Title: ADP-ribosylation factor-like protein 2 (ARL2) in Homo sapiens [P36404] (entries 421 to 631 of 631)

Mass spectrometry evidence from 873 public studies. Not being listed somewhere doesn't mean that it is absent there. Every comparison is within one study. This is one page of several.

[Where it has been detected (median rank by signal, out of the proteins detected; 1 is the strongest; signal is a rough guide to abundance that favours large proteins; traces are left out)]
• limbal epithelial stem cells  rank 2700 of 4100 (1 study)
• OCI-AML3 cells  rank 2700 of 4100 (1 study)
• Huh7 cells (Homo sapiens with MERS coronavirus)  rank 3400 of 6900 (1 study)
• liver  rank 2900 of 4700 (5 studies, 400 to 4800)
• osteoblasts  rank 3500 of 7100 (1 study)
• SW480 and SW620 cells  rank 2500 of 3700 (1 study)
• bone marrow stromal stem cells  rank 2500 of 3700 (1 study)
• exocrine pancreas parenchyma  rank 3200 of 5900 (1 study)
• HaCaT cells (Homo sapiens with Human alphaherpesvirus 1)  rank 3400 of 6600 (1 study)
• OV81.2 cells  rank 3600 of 7200 (1 study)
• Caco-2 cells (Homo sapiens with Severe acute respiratory syndrome coronavirus 2)  rank 2900 of 4900 (3 studies, 2400 to 3700)
• cultured breast cell line  rank 3500 of 6900 (1 study)
• HL-60 cells  rank 3200 of 5700 (3 studies, 1600 to 3500)
• OVCAR-8 cells  rank 3300 of 6000 (1 study)
• pericytes (Homo sapiens with Severe acute respiratory syndrome coronavirus 2)  rank 3400 of 6500 (1 study)
• SK-MEL-28 cells  rank 4400 of 11000 (1 study)
• CD8+ CAR-T cells  rank 3400 of 6400 (1 study)
• Huh7 cells (Homo sapiens with Severe acute respiratory syndrome coronavirus 2)  rank 3700 of 7600 (1 study)
• TT cells  rank 3900 of 8100 (1 study)
• HPNE cells  rank 3000 of 4900 (1 study)
• kidney tubulointerstitium  rank 3600 of 6800 (1 study)
• gastric cancer cell lines  rank 3800 of 7500 (1 study)
• skin-derived mast cells  rank 2800 of 4100 (1 study)
• peripheral blood leukemia cells  rank 3300 of 5600 (3 studies, 2800 to 3500)
• iPSC-derived retinal pigment epithelium  rank 3800 of 7600 (1 study)
• low-grade serous ovarian carcinoma cell lines  rank 3200 of 5500 (1 study)
• pancreatic tumor  rank 4000 of 8200 (2 studies, 3400 to 4500)
• THP-1 macrophages  rank 3200 of 5200 (4 studies, 1600 to 3200)
• NALM-6 cells  rank 4000 of 8100 (1 study)
• choroid plexus organoids  rank 3500 of 6300 (1 study)
• NCI-H1568 cells  rank 3700 of 7200 (1 study)
• MM.1S cells  rank 3700 of 7000 (3 studies, 3000 to 3700)
• blood neutrophils  rank 3000 of 4500 (3 studies, 2200 to 3400)
• colorectal cancer organoids  rank 3600 of 6300 (2 studies, 3400 to 3700)
• CD34+ bone marrow cells  rank 2900 of 4100 (1 study)
• MD55A3 cells  rank 3900 of 7700 (1 study)
• acute myeloid leukemia cells  rank 3000 of 4300 (1 study)
• right atrium  rank 3300 of 5200 (2 studies, 3000 to 3600)
• Capan-2 cells  rank 3200 of 4900 (1 study)
• TEX cells  rank 3700 of 6800 (1 study)
• CA1 region of hippocampus  rank 3300 of 5300 (1 study)
• OCI-Ly1 cells  rank 4000 of 7900 (1 study)
• pancreatic stroma  rank 3300 of 5300 (1 study)
• SK-N-SH cells (Homo sapiens with Severe acute respiratory syndrome coronavirus 2)  rank 3100 of 4600 (1 study)
• lung microvascular endothelial cells  rank 3100 of 4600 (1 study)
• K029A cells  rank 3700 of 6600 (1 study)
• head and neck squamous cell carcinoma tumor  rank 4400 of 9200 (1 study)
• GAMG cells  rank 3900 of 7000 (2 studies, 3800 to 4000)
• intestinal epithelial cell monolayers  rank 3400 of 5500 (1 study)
• kidney tubular epithelial cells  rank 4400 of 9200 (1 study)
• MCF7 and T47D cells  rank 4000 of 7400 (1 study)
• HPAC cells  rank 3600 of 6100 (1 study)
• astrocytes (Homo sapiens with Severe acute respiratory syndrome coronavirus 2)  rank 3500 of 5600 (1 study)
• U937 cells  rank 3700 of 6400 (3 studies, 2700 to 4000)
• CD34+ hematopoietic stem/progenitor cells  rank 3900 of 7000 (1 study)
• AsPC-1 cells  rank 3400 of 5300 (2 studies, 2500 to 4300)
• organotypic epidermis  rank 3900 of 6700 (1 study)
• intestinal organoid monolayers (Homo sapiens with microbial community)  rank 3800 of 6300 (1 study)
• LM3 cells  rank 3500 of 5300 (1 study)
• embryoid bodies  rank 4100 of 7200 (1 study)
• microglia  rank 4100 of 7200 (1 study)
• renal proximal tubular epithelial cells  rank 4200 of 7500 (1 study)
• astrocytes (Homo sapiens with Human immunodeficiency virus 1 with Severe acute respiratory syndrome coronavirus 2)  rank 3600 of 5600 (1 study)
• OV231 cells  rank 4100 of 7200 (1 study)
• mesenchymal stem cells  rank 4100 of 7200 (2 studies, 4000 to 4200)
• naive T cells  rank 3600 of 5400 (1 study)
• peripheral blood mononuclear cells  rank 3900 of 6100 (4 studies, 1800 to 4300)
• KG-1a cells  rank 3800 of 6000 (1 study)
• left atrium  rank 3600 of 5300 (1 study)
• U1 cells (Homo sapiens with Human immunodeficiency virus 1)  rank 4000 of 6400 (1 study)
• liver spheroids  rank 3800 of 5900 (1 study)
• synovial fibroblasts  rank 3900 of 6000 (1 study)
• renal proximal tubular epithelial cells (Homo sapiens with BK polyomavirus)  rank 4300 of 7500 (1 study)
• midbrain organoids  rank 4000 of 6300 (1 study)
• SU.86.86 cells  rank 4600 of 7900 (1 study)
• SET-2 cells  rank 4000 of 5900 (1 study)
• urothelial cells  rank 4500 of 7500 (1 study)
• KM12L4a cells  rank 3900 of 5600 (1 study)
• induced hepatocytes  rank 4000 of 5900 (1 study)
• fibroblasts (Homo sapiens with human cytomegalovirus)  rank 4300 of 6600 (1 study)
• urothelial cells (Homo sapiens with BK polyomavirus)  rank 4600 of 7500 (1 study)
• Huh7 cells (Homo sapiens with SARS coronavirus)  rank 4300 of 6500 (1 study)
• ML-2 cells  rank 4000 of 5800 (1 study)
• N/TERT-1 keratinocytes  rank 4500 of 6900 (1 study)
• HFFF2 cells (Homo sapiens with Human betaherpesvirus 5)  rank 4500 of 6800 (1 study)
• HFFF2 cells  rank 4600 of 6700 (1 study)
• fibroblasts (Homo sapiens with Human betaherpesvirus 5)  rank 4800 of 6900 (1 study)
• pancreatic neuroendocrine neoplasm  rank 4900 of 7000 (1 study)
• A-498 cells  rank 5100 of 7400 (1 study)
• KBM-7 cells  rank 5200 of 7500 (1 study)
• D283 Med cells  rank 6100 of 9600 (1 study)

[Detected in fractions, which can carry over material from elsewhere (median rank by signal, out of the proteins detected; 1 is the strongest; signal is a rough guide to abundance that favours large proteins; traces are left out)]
• OVCAR-8 cells, cell surface  rank 120 of 1300 (1 study)
• IMR-90 cells, insoluble fraction  rank 320 of 7300 (1 study)
• IMR-90 cells, soluble fraction  rank 320 of 7100 (1 study)
• angular gyrus, sarkosyl-insoluble fraction  rank 790 of 7500 (1 study)
• HEK293F cells, cytosol  rank 500 of 2900 (1 study)
• HEK293F cells, cytoplasm  rank 760 of 5700 (1 study)
• engineered vascular tissue, ECM-enriched extract (guanidine)  rank 1000 of 7800 (1 study)
• MDA-MB-231 cells, cytosol  rank 770 of 4200 (1 study)
• MDA-MB-231 cells, membranes  rank 900 of 4300 (1 study)
• SH-SY5Y cells, mitochondria  rank 760 of 3000 (1 study)
• HEK293T cells, mitochondria  rank 750 of 2800 (2 studies, 670 to 840)
• brain white matter, myelin  rank 1000 of 4600 (1 study)
• NGP cells, plasma membrane  rank 1200 of 5500 (1 study)
• foreskin fibroblasts, cytoplasm  rank 1200 of 5900 (1 study)
• engineered vascular tissue, soluble extract  rank 1400 of 8100 (1 study)
• BEAS-2B cells, cytoplasm  rank 1000 of 3800 (1 study)
• LAPC-4 cells, extracellular vesicles  rank 1300 of 5600 (1 study)
• HEK293F cells, microsomes  rank 1000 of 3500 (1 study)
• U2OS cells, mitochondria-enriched membranes  rank 1100 of 3900 (1 study)
• HEK293 cells, cytosol  rank 1000 of 3500 (1 study)
• angular gyrus, Sarkosyl-soluble fraction  rank 1200 of 4000 (1 study)
• MDA-MB-231 cells, nucleus  rank 1300 of 4600 (1 study)
• fibroblasts, cytosol  rank 1700 of 6100 (1 study)
• fibroblasts, cytosol (Homo sapiens with Murine respirovirus)  rank 1800 of 5900 (1 study)
• A549 cells, late endosomes (Homo sapiens with Influenza A virus)  rank 2100 of 7200 (1 study)

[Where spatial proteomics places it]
• cytosol  U2OS cells, THP-1 cells, iNeurons, iPSC-CMs, A549 cells
• mitochondrion  MRC-5 cells, fibroblasts, HEK293 cells, SGBS adipocytes

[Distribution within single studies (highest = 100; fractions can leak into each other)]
• MDA-MB-157 cells 100, HCC1143 cells 83, SUM149PT cells 78, CAL-51 cells 71, down to MCF7 cells 49
• liver sinusoidal endothelial cells 100, hepatic stellate cells 61, Kupffer cells 27
• induced pluripotent stem cells 100, RKO cells 61, HT-29 cells 32
• SK-MEL-1 cells 100, SH-4 cells 79, SK-MEL-3 cells 67, G-361 cells 63, down to RPMI-7951 cells 47
• COR-L24 cells 100, KYSE-270 cells 94, TT cells 75, SU.86.86 cells 45
• SK-N-AS cells 100, HEK293T cells 61, Jurkat cells 59, CAL-33 cells 40
• RPE1 cells 100, HEK293T cells 85, HCT116 cells 62, U2OS cells 46
• PH5CH hepatocytes 100, HLE cells 96, HLF cells 80, SNU-387 cells 78, down to Huh7 cells 31
• MIA PaCa-2 cells 100, SW1990 cells 71, HPAC cells 53, PANC-1 cells 38, down to Panc 10.05 cells 18
• PH5CH-LTm cells 100, PH5CM-LTb1 cells 96, PH5CH cells 77, HLE cells 74, down to Huh7 cells 24
• CaOV3 cells 100, OVSAHO cells 94, ES-2 cells 78, SK-OV-3 cells 77, down to NIH:OVCAR-3 cells 40
• fractions of HEK293T cells: SEC61b-positive ER membrane vesicles 100, whole 51, microsomes 32
• fractions of MDA-MB-231 cells: motile vesicles 100, blebbisomes 56, small extracellular vesicles 44, large extracellular vesicles 31

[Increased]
• 22Rv1 prostate cancer cells vs benign RWPE-1 cells, both in MEM — human 22Rv1 prostate cancer cells vs human RWPE-1 benign prostate epithelial cells — 2.6× (n=3)
• Torin vs DMSO — cultured human cells (FamC set) — 1.3× (n=4)
• conversion into adipocyte-like cells vs non-converted fibroblasts — normal human dermal fibroblasts cultured in vitro — 2.9× (n=6)
• 90 days of differentiation vs undifferentiated stem cells — human neocortex-derived neuroepithelial stem cell cultures — 1.6× (n=3)
• MG132 vs DMSO in cysteine-free medium — human HEK293T cells — 2.3× (n=4)
• narciclasine (24 h) vs DMSO — human HMC3 microglial cells — 1.6× (n=3)
• Torin2 (24 h) vs DMSO — human HMC3 microglial cells — 1.8× (n=3)
• iPSC 201B7 vs parental dermal fibroblasts — human induced pluripotent stem cells 201B7 vs human dermal fibroblasts HDF1388 in culture — 2× (n=3)
• imatinib-resistant ImR vs parental K562, both drug-free — human K562 chronic myeloid leukemia cells and their imatinib-resistant derivative ImR — 2.2× (n=4)
• lymphocyte-rich hepatocellular carcinoma vs adjacent normal tissue — formalin-fixed paraffin-embedded liver tissue from patients with hepatocellular carcinoma — 1.6× (n=13)
• LNCaP prostate cancer cells vs benign RWPE-1 cells, both in MEM — human LNCaP prostate cancer cells vs human RWPE-1 benign prostate epithelial cells — 4.3× (n=3)
• M2 macrophages vs monocytes — monocyte-derived myeloid cells from healthy human blood donors vs monocytes from healthy human blood donors — 2.4× (n=3)
• formalin-fixed paraffin-embedded vs fresh frozen preservation — WHO grade I meningioma tumour tissue from patients — 2.2× (n=8)
• ONECUT2 induction with doxycycline vs uninduced — human NCI-H510 small cell lung cancer cells with doxycycline-inducible ONECUT2 — 1.6× (n=4)
• PC3 prostate cancer cells vs benign RWPE-1 cells, both in MEM — human PC3 prostate cancer cells vs human RWPE-1 benign prostate epithelial cells — 3× (n=3)
• long-term endurance training vs untrained, in men — vastus lateralis skeletal muscle of adult men — 1.4× (n=9)
• Semliki Forest virus infection vs mock — human THP-1 cells — 1.6× (n=4)
• MVA infection (12 h) vs mock-infected (12 h) — PMA-differentiated human THP-1 macrophages — 1.7× (n=2)
• MVA infection with cytosine arabinoside (12 h) vs mock-infected (12 h) — PMA-differentiated human THP-1 macrophages — 1.8× (n=2)
• heat-inactivated MVA (12 h) vs mock-infected (12 h) — PMA-differentiated human THP-1 macrophages — 1.3× (n=2)

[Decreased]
• CR-1-31-B (10 nM, 36 h) vs DMSO — human A375 melanoma cells — 1.6× (n=4)
• CR-1-31-B (10 nM, 36 h) vs DMSO — BRAF-inhibitor-resistant human A375R melanoma cells selected with PLX4032 — 1.5× (n=4)
• day 25 vs day 0 of differentiation — human cerebral organoids derived from stem cells — 1.5× (n=4)
• day 43 vs day 0 of differentiation — human cerebral organoids derived from stem cells — 1.4× (n=4)
• day 70 vs day 0 of differentiation — human cerebral organoids derived from stem cells — 1.5× (n=4)
• day 120 vs day 0 of differentiation — human cerebral organoids derived from stem cells — 1.4× (n=4)
• embryoid body differentiation vs undifferentiated stem cells — embryoid bodies differentiated from human HS980 embryonic stem cells vs human HS980 embryonic stem cells — 1.4× (n=3)
• Alzheimer's disease (Braak 4-6) vs non-demented controls (Braak 0-3) — frontal cortex tissue homogenates from human donors — 1.5× (n=30)
• cerebral amyloid angiopathy vs non-demented controls (Braak 0-3) — frontal cortex tissue homogenates from human donors — 1.6× (n=5)
• MRPS27 knockout vs wild type — human HEK293 cells — 4.1× (n=4)
• MRPS31 knockout vs wild type — human HEK293 cells — 3.2× (n=4)
• day 12 of hepatogenic differentiation vs day 0 undifferentiated — human induced pluripotent stem cells undergoing hepatogenic differentiation — 2.9× (n=4)
• day 12 of HC3X differentiation vs day 0 undifferentiated — human induced pluripotent stem cells undergoing hepatogenic differentiation — 2.9× (n=4)
• day 20 of HC3X differentiation vs day 0 undifferentiated — human induced pluripotent stem cells undergoing hepatogenic differentiation — 2.5× (n=4)
• 25 µM mitragynine (24 h) vs DMSO vehicle — human HT-29 colorectal adenocarcinoma cells — 2.2× (n=5)
• induced hepatocytes vs iPSCs, both control — induced hepatocytes differentiated from human iPSCs in culture vs human induced pluripotent stem cells — 1.7× (n=5)
• Ngn2-induced neurons (18 days) vs hiPSCs — human hiPSC-derived Ngn2-induced neurons vs human hiPSCs — 1.6× (n=2)
• day 6 vs day 0 of neuronal differentiation — H9 human embryonic stem cells differentiating into induced neurons by NGN2 induction — 1.4× (n=2)
• day 8 vs day 0 of neuronal differentiation — H9 human embryonic stem cells differentiating into induced neurons by NGN2 induction — 1.6× (n=2)
• day 10 vs day 0 of neuronal differentiation — H9 human embryonic stem cells differentiating into induced neurons by NGN2 induction — 1.8× (n=2)
• day 12 vs day 0 of neuronal differentiation — H9 human embryonic stem cells differentiating into induced neurons by NGN2 induction — 2.1× (n=2)
• day 17 of differentiation vs day 0 — human induced pluripotent stem cells differentiated into keratinocytes in culture — 2.1× (n=5)
• day 3 vs day 0 of doxycycline-induced NGN3 differentiation — human NGN3-inducible iPSC-derived neurons (NGN3m line) differentiated in culture — 1.9× (n=3)
• day 4 of differentiation vs day 0 iPSCs — human Ff-I01 iPSCs differentiated into hepatocyte-like cells in 2D culture — 1.4× (n=2)
• day 7 of differentiation vs day 0 iPSCs — human Ff-I01 iPSCs differentiated into hepatocyte-like cells in 2D culture — 2.6× (n=3)
• day 9 of differentiation vs day 0 iPSCs — human Ff-I01 iPSCs differentiated into hepatocyte-like cells in 2D culture — 3.5× (n=3)
• day 11 of differentiation vs day 0 iPSCs — human Ff-I01 iPSCs differentiated into hepatocyte-like cells in 2D culture — 3.7× (n=3); this study has 3 more such comparisons
• basal-out suspension culture vs Matrigel culture, both in differentiation medium for 6 days — human jejunal enteroids derived from adult stem cells — 1.6× (n=4)
• apical-out suspension culture vs Matrigel culture, both in differentiation medium for 6 days — human jejunal enteroids derived from adult stem cells — 1.7× (n=4)
• day 15 of differentiation vs day 0, wild type — human LUHMES cells differentiated towards neurons in culture — 1.8× (n=3)
• FGF2 (24 h) vs control — human MCF-7 breast cancer cells — 1.7× (n=3)
• long-term zinc treatment vs untreated — human PC-3 prostate cancer cells — 2.3× (n=3)
• 500 nM decitabine vs untreated — human SKOV3-IP1 ovarian cancer cells — 2.1× (n=3)

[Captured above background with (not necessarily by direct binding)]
• PHB2-BirA*-Flag pull-down vs BirA*-Flag alone — streptavidin pull-downs from human cultured cells expressing BirA*-Flag fusions — 3.8× (n=3)
• RPAP3 BioID vs EGFP BioID, starvation — streptavidin pull-downs of BioID-labelled proteins from human Flp-In T-REx 293 cells — 2.2× (n=3)
• GFP-METTL9 pull-down vs GFP alone — GFP-Trap pull-downs from human HEK-293 T-REx Flp-In cells — 3.4× (n=3)
• SH-SZT2 pull-down (starved) vs SH-GFP pull-down — anti-Strep pull-downs from human HEK293 Flp-In T-REx cells inducibly expressing SH-tagged bait — 11× (n=6)
• BioID-Myc-EYA4 pull-down vs BioID-Myc alone — streptavidin pull-downs of biotinylated proteins from human HEK293T cells expressing BioID-Myc constructs — 3.2× (n=4)
• TRMT112-BirA* pull-down vs BirA* alone — BioID streptavidin pull-downs from human HEK293T cells — 2.4× (n=5)
• TOMM22-FLAG pull-down vs empty vector pull-down — anti-FLAG pull-downs from mitochondria of human HEK293T cells — 2.9× (n=4)
• surface-biotinylated capture vs control capture, hypoxia — streptavidin pull-downs from patient-derived glioblastoma culture U3017MG — quantified only in Surface hypoxia (n=3)
• endocytosed biotinylated capture vs control capture, hypoxia — streptavidin pull-downs from patient-derived glioblastoma culture U3017MG — quantified only in Endocytosed hypoxia (n=3)
• APEX2-CCNF biotinylation with biotin-phenol vs without biotin-phenol — streptavidin pull-downs from human SH-SY5Y cells stably expressing myc-APEX2-CCNF — 2.5× (n=3)

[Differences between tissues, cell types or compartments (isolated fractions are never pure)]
• isolated cerebral vessels vs bulk cortical tissue — cortical brain tissue of healthy adult humans — 2.9× lower (n=4)
• foreskin fibroblasts vs H9 embryonic stem cells — Homo sapiens — 1.3× lower (n=3)
• foreskin fibroblasts vs HS980 embryonic stem cells — Homo sapiens — 1.5× lower (n=3)
• nuclear fraction vs cytoplasmic fraction — Homo sapiens HEK293F cells — 6.2× lower (n=4)
• microsomes vs cell lysate — human HEK293T cells expressing cleavable epitope-tagged REEP5 — 1.7× lower (n=3)
• HepG2 cells vs PH5CH hepatocytes — Homo sapiens — 1.7× lower (n=3)
• HT-29 cells vs iPSCs — Homo sapiens — 3× lower (n=3)
• Huh-7 Lunet hepatoma cells vs HEK293 cells — Homo sapiens — quantified only in HEK293 (n=4)
• neurites vs somata, wild-type ZNF804A — Homo sapiens iPSC-derived cortical neurons — 1.7× higher (n=5)
• KURAMOCHI vs OVSAHO cells — Homo sapiens — 1.9× lower (n=6)
• KURAMOCHI vs CAOV3 cells — Homo sapiens — 2× lower (n=6)
• MoVes vs small EVs — extracellular vesicles from human MDA-MB-231 breast cancer cells — 2.3× higher (n=3)
• hSYN1::dTomato+ neurons vs SOX2::EGFP+ progenitors at day 40 — Homo sapiens — 1.5× lower (n=3)
• stroma vs tumor epithelium — Homo sapiens — 1.6× higher (n=15)
• RKO cells vs iPSCs — Homo sapiens — 1.6× lower (n=3)

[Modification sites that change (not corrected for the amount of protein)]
• K71 ubiquitination (GlyGly-Lys) (P36404): SARS-CoV-2 infection (24 h) vs mock — human A549-ACE2 cells — 2.4× lower (n=4)
• S45 phosphorylation (P36404): DYRK1B-SFB overexpression (doxycycline, 36 h) vs DYRK1B control line — human RPE1 epithelial cells — 4.7× lower (n=2)